## LOC551807 – Neurexin-4 isoform X4 in Apis mellifera

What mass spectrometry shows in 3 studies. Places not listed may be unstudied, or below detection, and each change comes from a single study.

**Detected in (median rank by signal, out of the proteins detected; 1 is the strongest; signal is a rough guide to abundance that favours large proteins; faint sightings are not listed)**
- venom | no. 78 of 450 (1 study)
- sperm | no. 750 of 3400 (1 study)
- whole body | no. 740 of 1700 (1 study)